sirt3, NAD-dependent protein deacetylase sirtuin-3, mitochondrial isoform X1, Danio rerio [A0A2R8QMP7]

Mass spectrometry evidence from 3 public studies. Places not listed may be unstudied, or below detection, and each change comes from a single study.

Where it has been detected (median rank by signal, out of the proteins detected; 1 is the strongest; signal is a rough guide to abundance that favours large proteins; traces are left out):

* ventricle	rank 2100 of 5000 (1 study)
* liver	rank 2200 of 5200 (1 study)
* atrium	rank 2400 of 5300 (1 study)

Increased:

* day 14 (stationary phase) vs day 8 (exponential phase) [zebrafish PAC2 embryonic cell line cultured cells]: 2.4× (n=4)
* day 28 (late stationary phase) vs day 4 (early exponential phase) [zebrafish PAC2 embryonic cell line cultured cells]: 2.8× (n=3)
* day 18 (early stationary phase) vs day 7 (mid-exponential phase) [zebrafish PAC2 embryonic cell line cultured cells]: 2.6× (n=3)